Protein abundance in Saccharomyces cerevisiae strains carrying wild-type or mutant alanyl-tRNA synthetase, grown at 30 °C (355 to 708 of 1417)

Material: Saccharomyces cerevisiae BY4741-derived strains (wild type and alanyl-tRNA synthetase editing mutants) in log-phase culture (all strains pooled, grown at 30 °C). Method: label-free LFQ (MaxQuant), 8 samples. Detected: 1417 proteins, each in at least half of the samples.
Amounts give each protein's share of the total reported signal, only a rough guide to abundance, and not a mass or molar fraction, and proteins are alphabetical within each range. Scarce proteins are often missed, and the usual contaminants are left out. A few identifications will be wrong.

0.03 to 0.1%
• A0A6L1BWJ1
• CENPK1137D_1609 – Glutathione reductase
• CENPK1137D_5275 – Uracil phosphoribosyltransferase
• COR1 – Cytochrome b-c1 complex subunit 1, mitochondrial
• CWP1 – Cell wall protein CWP1
• GFA1 – Glutamine--fructose-6-phosphate aminotransferase [isomerizing]
• MAP1 – Methionine aminopeptidase 1
• TIF35 – Eukaryotic translation initiation factor 3 subunit G
• YHB1 – Flavohemoprotein
• YPR1 – Aldehyde reductase YPR1

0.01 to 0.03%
• A0A6L0Z1S8
• A0A6L0Z4G4
• AAP1 – Alanine/arginine aminopeptidase
• ADE4 – Amidophosphoribosyltransferase
• ADK1 – Adenylate kinase
• AHA1 – Hsp90 co-chaperone AHA1
• ARG7 – Arginine biosynthesis bifunctional protein ArgJ, mitochondrial
• ARO2 – Chorismate synthase ARO2
• ARP2 – Actin-related protein 2
• AWRI1631_102060 – Alpha-agglutinin
• AWRI1631_151010 – Argininosuccinate synthase
• AWRI1631_50120 – Cerevisin
• AWRI1631_81870 – Putative metallocarboxypeptidase ECM14
• AWRI1631_82530 – 26S proteasome regulatory subunit RPN10
• AWRI1631_90590 – Protein transport protein SEC24
• BNA1 – 3-hydroxyanthranilate 3,4-dioxygenase
• CAR1 – Arginase
• CCP1 – Cytochrome c peroxidase, mitochondrial
• CCT2 – T-complex protein 1 subunit beta
• CCT3 – T-complex protein 1 subunit gamma
• CCT7 – T-complex protein 1 subunit eta
• CDC10 – Cell division control protein 10
• CDC3 – Cell division control protein 3
• CENPK1137D_1000 – F-actin-capping protein subunit alpha
• CENPK1137D_1023 – GTP-binding protein YPT52
• CENPK1137D_1058 – Synaptobrevin homolog YKT6
• CENPK1137D_1165 – Mrp8p
• CENPK1137D_120 – UPF0659 protein YMR090W
• CENPK1137D_1283 – Vacuolar transporter chaperone 4
• CENPK1137D_1287 – T-complex protein 1 subunit theta
• CENPK1137D_1462 – Carboxypeptidase S
• CENPK1137D_1510 – Maintenance of telomere capping protein 1
• CENPK1137D_1569 – UPF0662 protein YPL260W
• CENPK1137D_1583 – Isopentenyl-diphosphate Delta-isomerase
• CENPK1137D_1705 – Probable electron transfer flavoprotein subunit alpha, mitochondrial
• CENPK1137D_1738 – V-type proton ATPase subunit H
• CENPK1137D_1873 – Protein transport protein SEC23
• CENPK1137D_1983 – Proteasome subunit alpha type-4
• CENPK1137D_2043 – Protein arginine N-methyltransferase SFM1
• CENPK1137D_2066 – ATP-dependent RNA helicase DBP5
• CENPK1137D_2135 – 26S protease regulatory subunit 6A
• CENPK1137D_2158 – Succinyl-CoA ligase
• CENPK1137D_2281 – Nuclear polyadenylated RNA-binding protein 4
• CENPK1137D_2357 – DNA-directed RNA polymerase
• CENPK1137D_2378 – Probable proteasome subunit alpha type-7
• CENPK1137D_2580 – Ras-like protein 2
• CENPK1137D_2660 – Nuclear and cytoplasmic polyadenylated RNA-binding protein PUB1
• CENPK1137D_2665 – Uncharacterized protein
• CENPK1137D_2729 – Saccharopine dehydrogenase
• CENPK1137D_2754 – Coatomer subunit gamma
• CENPK1137D_2961 – Proteasome subunit alpha type-1
• CENPK1137D_2989 – 4-aminobutyrate aminotransferase
• CENPK1137D_3099 – Prohibitin-1
• CENPK1137D_3125 – Nuclear localization sequence-binding protein
• CENPK1137D_3156 – NGG1-interacting factor 3
• CENPK1137D_3177 – Zinc finger protein ZPR1
• CENPK1137D_3210 – Succinyl-CoA ligase subunit beta
• CENPK1137D_3392 – Ubiquitin carboxyl-terminal hydrolase
• CENPK1137D_3431 – GTP-binding protein YPT31/YPT8
• CENPK1137D_3549 – Rab GDP-dissociation inhibitor
• CENPK1137D_3583 – V-type proton ATPase subunit D
• CENPK1137D_3609 – Low specificity L-threonine aldolase
• CENPK1137D_3668 – Proteasome subunit beta type-4
• CENPK1137D_374 – Peptidyl-prolyl cis-trans isomerase
• CENPK1137D_3826 – Ran-specific GTPase-activating protein 1
• CENPK1137D_383 – FACT complex subunit POB3
• CENPK1137D_3915 – Translation initiation factor RLI1
• CENPK1137D_3972 – Dihydrolipoyllysine-residue succinyltransferase component of 2-oxoglutarate dehydrogenase complex, mitochondrial
• CENPK1137D_4001 – Ubiquitin-conjugating enzyme E2 1
• CENPK1137D_4048 – Histone H2A
• CENPK1137D_406 – Tubulin alpha-3 chain
• CENPK1137D_4148 – L-asparaginase 1
• CENPK1137D_4223 – 26S protease regulatory subunit 6B homolog
• CENPK1137D_4227 – Hypoxanthine-guanine phosphoribosyltransferase
• CENPK1137D_4314 – 3,4-dihydroxy-2-butanone 4-phosphate synthase
• CENPK1137D_4343 – Hexokinase
• CENPK1137D_4374 – ATP-dependent RNA helicase DHH1
• CENPK1137D_4390 – T-complex protein 1 subunit delta
• CENPK1137D_4393 – DNA-directed RNA polymerase
• CENPK1137D_4407 – Threonine synthase
• CENPK1137D_4505 – Reduced viability upon starvation protein 161
• CENPK1137D_4525 – Suppressor of yeast profilin deletion
• CENPK1137D_4843 – Mitochondrial peroxiredoxin PRX1
• CENPK1137D_4884 – CTP synthase
• CENPK1137D_4958 – Dolichyl-phosphate-mannose--protein mannosyltransferase 2
• CENPK1137D_5 – Adenine phosphoribosyltransferase 1
• CENPK1137D_5017 – NADH-cytochrome b5 reductase
• CENPK1137D_5027 – F-actin-capping protein subunit beta
• CENPK1137D_5028 – cAMP-dependent protein kinase regulatory subunit
• CENPK1137D_5103 – Glutathione peroxidase
• CENPK1137D_5195 – Actin-related protein 2/3 complex subunit 5
• CENPK1137D_5211 – Deoxyhypusine synthase
• CENPK1137D_5236 – H/ACA ribonucleoprotein complex subunit 1
• CENPK1137D_5330 – Probable oxidoreductase AIM17
• CENPK1137D_5362 – Branched-chain-amino-acid aminotransferase
• CENPK1137D_5422 – 26S proteasome regulatory subunit RPN1
• CENPK1137D_5446 – Family of serine hydrolases 1
• CENPK1137D_550 – Diphthine synthase
• CENPK1137D_633 – Glycogen [starch] synthase isoform 2
• CENPK1137D_674 – Glucan 1,3-beta-glucosidase I/II
• CENPK1137D_717 – Importin subunit beta-1
• CENPK1137D_790 – Dihydroorotase
• CENPK1137D_914 – Phosphoinositide phosphatase SAC1
• CENPK1137D_925 – Multifunctional tryptophan biosynthesis protein
• COP1 – Coatomer subunit alpha
• CRM1 – Exportin-1
• CRN1 – Coronin-like protein
• CTT1 – Catalase T
• DCS1 – m7GpppX diphosphatase
• DEF1 – RNA polymerase II degradation factor 1
• DUR1,2 – Urea amidolyase
• EC1118_1B15_0727g – EH domain-containing and endocytosis protein 1
• EC1118_1M3_0705g – FK506-binding protein
• EIS1 – Eisosome protein 1
• EMP24 – Endosomal protein P24B
• ERV25 – Endoplasmic reticulum vesicle protein 25
• ETR1 – Enoyl-[acyl-carrier-protein] reductase, mitochondrial
• FUN12 – Eukaryotic translation initiation factor 5B
• GAS3 – Probable 1,3-beta-glucanosyltransferase GAS3
• GCN20 – Protein GCN20
• GCY1 – Glycerol 2-dehydrogenase (NADP(+))
• GET3 – ATPase GET3
• GLC7 – Serine/threonine-protein phosphatase PP1-2
• GRE2 – NADPH-dependent methylglyoxal reductase GRE2
• HCH1 – Hsp90 co-chaperone HCH1
• HCR1 – Eukaryotic translation initiation factor 3 subunit J
• HEM13 – Oxygen-dependent coproporphyrinogen-III oxidase
• HEM2 – Delta-aminolevulinic acid dehydratase
• HIS1 – ATP phosphoribosyltransferase
• HSP10 – 10 kDa heat shock protein, mitochondrial
• HSP12 – 12 kDa heat shock protein
• HSP31 – Glutathione-independent glyoxalase HSP31
• HSP82 – ATP-dependent molecular chaperone HSP82
• HXT7/HXT6 – High-affinity hexose transporter HXT7
• ILV1 – Threonine dehydratase, mitochondrial
• ILV6 – Acetolactate synthase small subunit, mitochondrial
• KES1 – Oxysterol-binding protein homolog 4
• KGD1 – 2-oxoglutarate dehydrogenase, mitochondrial
• LAP3 – Cysteine proteinase 1, mitochondrial
• LHP1 – La protein homolog
• LIA1 – Deoxyhypusine hydroxylase
• MAE1 – NAD-dependent malic enzyme, mitochondrial
• MCR1 – NADH-cytochrome b5 reductase 2
• MIS1 – C-1-tetrahydrofolate synthase, mitochondrial
• MRI1 – Methylthioribose-1-phosphate isomerase
• MVD1 – Diphosphomevalonate decarboxylase
• NAP1 – Nucleosome assembly protein
• NCL1 – Multisite-specific tRNA:(cytosine-C(5))-methyltransferase
• NCP1 – NADPH--cytochrome P450 reductase
• NIP1 – Eukaryotic translation initiation factor 3 subunit C
• NPT1 – Nicotinate phosphoribosyltransferase
• NTF2 – Nuclear transport factor 2
• PDR5 – Pleiotropic ABC efflux transporter of multiple drugs
• PET9 – ADP,ATP carrier protein 2
• PFY1 – Profilin
• PHO3 – Constitutive acid phosphatase
• PRD1 – Saccharolysin
• PRE7 – Proteasome subunit beta type-6
• PRE8 – Proteasome subunit alpha type-2
• PRE9 – Proteasome subunit alpha type-3
• PUP3 – Proteasome subunit beta type-3
• QRI1 – UDP-N-acetylglucosamine pyrophosphorylase
• RAD23 – UV excision repair protein RAD23
• REE1 – Regulation of enolase protein 1
• RGI1 – Respiratory growth induced protein 1
• RHO1 – GTP-binding protein RHO1
• RIB4 – 6,7-dimethyl-8-ribityllumazine synthase
• RIM1 – Single-stranded DNA-binding protein RIM1, mitochondrial
• RPC40 – DNA-directed RNA polymerases I and III subunit RPAC1
• RPL24B – Large ribosomal subunit protein eL24B
• RPL28 – Large ribosomal subunit protein uL15
• RPL39 – Large ribosomal subunit protein eL39
• RPN2 – 26S proteasome regulatory subunit RPN2
• RPN8 – 26S proteasome regulatory subunit RPN8
• RPP2A – Large ribosomal subunit protein P2A
• RPP2B – Large ribosomal subunit protein P2B
• RPS1A – Small ribosomal subunit protein eS1A
• RPT1 – 26S proteasome regulatory subunit 7 homolog
• RPT6 – 26S proteasome regulatory subunit 8 homolog
• RSP5 – E3 ubiquitin-protein ligase RSP5
• RTN1 – Reticulon-like protein 1
• RVB1 – RuvB-like protein 1
• RVB2 – RuvB-like protein 2
• SAM4 – Homocysteine S-methyltransferase 2
• SBA1 – Co-chaperone protein SBA1
• SCRG_04135 – H/ACA ribonucleoprotein complex subunit 4
• SCS2 – Vesicle-associated membrane protein-associated protein SCS2
• SCW4 – Probable family 17 glucosidase SCW4
• SDS22 – Protein phosphatase 1 regulatory subunit SDS22
• SEC4 – Ras-related protein SEC4
• SER3 – D-3-phosphoglycerate dehydrogenase 1
• SHB17 – Sedoheptulose 1,7-bisphosphatase
• SHP1 – UBX domain-containing protein 1
• sod2 – Superoxide dismutase
• SOL3 – 6-phosphogluconolactonase 3
• SPF1 – Endoplasmic reticulum transmembrane helix translocase
• SPT16 – FACT complex subunit SPT16
• SPT5 – Transcription elongation factor SPT5
• SRO9 – RNA-binding protein SRO9
• SSA4 – Heat shock protein SSA4
• SSB1 – Ribosome-associated molecular chaperone SSB1
• SSD1 – Protein SSD1
• SSE2 – Heat shock protein homolog SSE2
• SUI1 – Eukaryotic translation initiation factor eIF-1
• SUI2 – Eukaryotic translation initiation factor 2 subunit alpha
• SUP35 – Eukaryotic peptide chain release factor GTP-binding subunit
• TCB3 – Tricalbin-3
• TIF11 – Eukaryotic translation initiation factor 1A
• TIF5 – Eukaryotic translation initiation factor 5
• TIF6 – Eukaryotic translation initiation factor 6
• TOM40 – Mitochondrial import receptor subunit TOM40
• TOM70 – Mitochondrial import receptor subunit TOM70
• TRP2 – Anthranilate synthase component 1
• TRX1 – Thioredoxin-1
• TUB1 – Tubulin alpha-1 chain
• TUP1 – General transcriptional corepressor TUP1
• URA1 – Dihydroorotate dehydrogenase (fumarate)
• URA5 – Orotate phosphoribosyltransferase 1
• VIN7_0129 – Alpha-soluble NSF attachment protein
• VIN7_0274 – Transketolase
• VIN7_0472 – Flavoprotein-like protein YCP4
• VIN7_10128 – Nucleolar protein 58
• VIN7_1026 – U3 small nucleolar RNA-associated protein 4
• VIN7_1309 – Pyrroline-5-carboxylate reductase
• VIN7_1523 – Ubiquitin carboxyl-terminal hydrolase RPN11
• VIN7_2111 – N-terminal acetyltransferase A complex catalytic subunit ARD1
• VIN7_2669 – Proteasome subunit beta type-1
• VIN7_3790 – External NADH-ubiquinone oxidoreductase 1, mitochondrial
• VIN7_3887 – Glutamate decarboxylase
• VIN7_4005 – Glyoxylate reductase 1
• VIN7_4033 – Glucose-6-phosphate 1-dehydrogenase
• VIN7_4197 – Leukotriene A(4) hydrolase
• VIN7_4390 – Glycerol-3-phosphate dehydrogenase
• VIN7_4416 – 1,3-beta-glucanosyltransferase
• VIN7_4794 – Fumarate hydratase, mitochondrial
• VIN7_5604 – Proliferating cell nuclear antigen
• VIN7_6147 – serine--tRNA ligase
• VIN7_6156 – Phospho-2-dehydro-3-deoxyheptonate aldolase
• VIN7_9046 – thioredoxin-dependent peroxiredoxin
• VIN7_9070 – GTP-binding protein YPT7
• VIN7_9600 – Ydj1p
• WRS1 – Tryptophan--tRNA ligase, cytoplasmic
• XRN1 – 5'-3' exoribonuclease 1
• YDJ1 – Mitochondrial protein import protein MAS5
• YER156C – MYG1 protein YER156C
• YFR006W – Uncharacterized peptidase YFR006W
• YJL068C – S-formylglutathione hydrolase
• YMR027W – Damage-control phosphatase YMR027W
• YNL247W – Cysteine--tRNA ligase
• YNR034W-A – Uncharacterized protein YNR034W-A
• YPL225W – Protein PBDC1 homolog
• YPT1 – GTP-binding protein YPT1
• YRA1 – RNA annealing protein YRA1

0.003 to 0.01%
• A0A6L0ZTL0
• APA1 – Protein APA1
• ATP3 – ATP synthase subunit gamma, mitochondrial
• AWRI1631_134140 – Ubiquitin domain-containing protein DSK2
• AWRI1631_43230 – Probable metalloprotease ARX1
• AWRI1631_73850 – Eukaryotic initiation factor 4F subunit p150
• BDH1 – (R,R)-butanediol dehydrogenase
• BNA5 – Kynureninase
• CENPK1137D_1129 – Ribose-phosphate pyrophosphokinase 1
• CENPK1137D_1357 – T-complex protein 1 subunit epsilon
• CENPK1137D_1439 – Nudix hydrolase domain-containing protein
• CENPK1137D_1753 – Non-histone chromosomal protein 6A
• CENPK1137D_1796 – Proteasome subunit beta type-5
• CENPK1137D_2146 – Phosphoribosylaminoimidazole carboxylase
• CENPK1137D_2241 – DNA-directed RNA polymerases I, II, and III subunit RPABC3
• CENPK1137D_2404 – Ubiquitin-like protein MDY2
• CENPK1137D_2557 – Pro-apoptotic serine protease NMA111
• CENPK1137D_2855 – Pre-mRNA-splicing factor ATP-dependent RNA helicase PRP43
• CENPK1137D_302 – Trehalose synthase complex regulatory subunit TPS3
• CENPK1137D_3048 – Mitochondrial import receptor subunit TOM20
• CENPK1137D_3196 – Prohibitin-2
• CENPK1137D_3215 – 6-phosphogluconolactonase 4
• CENPK1137D_3325 – Proteasome subunit beta type-7
• CENPK1137D_3326 – Coatomer subunit delta
• CENPK1137D_3453 – Prolyl 3,4-dihydroxylase TPA1
• CENPK1137D_3478 – Ribonucleoside-diphosphate reductase
• CENPK1137D_349 – Ubiquitin carboxyl-terminal hydrolase
• CENPK1137D_357 – D-arabinono-1,4-lactone oxidase
• CENPK1137D_3646 – 1,4-alpha-glucan-branching enzyme
• CENPK1137D_3653 – Dolichyl-diphosphooligosaccharide--protein glycosyltransferase subunit WBP1
• CENPK1137D_3825 – Trehalase
• CENPK1137D_4013 – T-complex protein 1 subunit zeta
• CENPK1137D_4255 – 26S proteasome regulatory subunit RPN9
• CENPK1137D_4345 – Protein disulfide-isomerase EUG1
• CENPK1137D_4398 – Rho GDP-dissociation inhibitor
• CENPK1137D_4651 – Inorganic phosphate transport protein PHO88
• CENPK1137D_4687 – Carboxypeptidase
• CENPK1137D_4704 – DNA-directed RNA polymerases I, II, and III subunit RPABC1
• CENPK1137D_4790 – Actin-related protein 2/3 complex subunit 1
• CENPK1137D_4887 – UPF0001 protein YBL036C
• CENPK1137D_5037 – Mitochondrial import inner membrane translocase subunit TIM44
• CENPK1137D_5197 – 60S ribosomal protein L8-A
• CENPK1137D_587 – Purine nucleoside phosphorylase
• CENPK1137D_632 – Uncharacterized protein
• CENPK1137D_70 – Superoxide dismutase 1 copper chaperone
• CENPK1137D_994 – Actin-related protein 2/3 complex subunit 4
• CENPK1137D_998 – Ribosome assembly factor MRT4
• COQ5 – 2-methoxy-6-polyprenyl-1,4-benzoquinol methylase, mitochondrial
• DCS2 – Inactive diphosphatase DCS2
• EC1118_1D0_8306g – Glutaredoxin-2, mitochondrial
• ENT5_2 – Epsin-5, clathrin recruitment and traffic between the Golgi and endosome
• ERB1 – Ribosome biogenesis protein ERB1
• FAA4 – Long-chain-fatty-acid--CoA ligase 4
• FCY1 – Cytosine deaminase
• GCS1 – ADP-ribosylation factor GTPase-activating protein GCS1
• HEM15 – Ferrochelatase, mitochondrial
• HMF1 – Protein HMF1
• HNT1 – Adenosine 5'-monophosphoramidase HNT1
• HSP42 – Heat shock protein 42
• IMD4 – Inosine-5'-monophosphate dehydrogenase 4
• LSB3 – LAS seventeen-binding protein 3
• LSM6 – LSM complex subunit LSM6
• MEF1 – Elongation factor G, mitochondrial
• MIR1 – Mitochondrial phosphate carrier protein
• MRH1 – Protein MRH1
• MYO5 – Myosin-5
• NAT1 – N-terminal acetyltransferase A complex subunit NAT1
• NQM1 – Transaldolase NQM1
• NUM1 – Nuclear migration protein NUM1
• OM45 – Mitochondrial outer membrane protein OM45
• PHO13 – 4-nitrophenylphosphatase
• PIM1 – Lon protease homolog, mitochondrial
• PRS3 – Ribose-phosphate pyrophosphokinase 3
• RIB5 – Riboflavin synthase
• RPA135 – DNA-directed RNA polymerase I subunit RPA135
• RPS29B – Small ribosomal subunit protein uS14B
• RRB1 – Ribosome assembly protein RRB1
• SFA1 – S-(hydroxymethyl)glutathione dehydrogenase
• TAF14 – Transcription initiation factor TFIID subunit 14
• TDA10 – Probable ATP-dependent kinase TDA10
• TDA3 – Putative oxidoreductase TDA3
• TFS1 – Carboxypeptidase Y inhibitor
• TMA20 – Translation machinery-associated protein 20
• TWF1 – Twinfilin-1
• URA6 – Uridylate kinase
• VIN7_1082 – Reduced viability upon starvation protein 167
• VIN7_1375 – Protein phosphatase 2C homolog 2
• VIN7_2392 – Mitochondrial acidic protein MAM33
• VIN7_4388 – Ribose-phosphate pyrophosphokinase 5
• VTC3 – Vacuolar transporter chaperone 3 complex subunit 3
• YGR054W – Eukaryotic translation initiation factor 2A